== ATXR3 (Histone-lysine N-methyltransferase ATXR3), Arabidopsis thaliana ==

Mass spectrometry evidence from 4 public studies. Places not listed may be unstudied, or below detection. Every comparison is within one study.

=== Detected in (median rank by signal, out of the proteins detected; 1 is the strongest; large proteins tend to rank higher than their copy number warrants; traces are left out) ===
• seedling — rank 3400 of 5800 (1 study)

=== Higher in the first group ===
• Arabidopsis thaliana Col-0 plants; carbon starvation vs control with carbon: 2.1x (n=4)
• Arabidopsis thaliana plants; carbon starvation vs control with carbon, in atg8 nine-gene mutant: 2x (n=4)

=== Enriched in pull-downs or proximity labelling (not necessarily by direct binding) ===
• streptavidin pull-downs from 10-day-old Arabidopsis thaliana seedlings; ACINUS-TurboID vs TurboID-YFP control: quantified only in ACINUS-TurboID (n=3)
• streptavidin pull-downs from 10-day-old Arabidopsis thaliana seedlings; PININ-TurboID vs TurboID-YFP control: quantified only in PININ-TurboID (n=3)
• streptavidin pull-downs from biotin-treated Arabidopsis thaliana seedlings expressing TurboID fusions; RSB-TurboID pull-down vs YFP-TurboID control: 7.4x (n=3)